LEMD3 (LEM domain containing 3), Chlorocebus sabaeus

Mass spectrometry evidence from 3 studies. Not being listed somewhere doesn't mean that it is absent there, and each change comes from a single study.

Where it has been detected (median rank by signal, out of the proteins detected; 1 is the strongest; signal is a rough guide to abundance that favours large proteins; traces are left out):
Vero E6 cells [rank 1700 of 6100 (1 study)]
COS-7 cells [rank 2100 of 7900 (1 study)]
Vero E6 cells (Chlorocebus sabaeus with Severe acute respiratory syndrome coronavirus 2) [rank 2100 of 5300 (2 studies, 1700 to 2500)]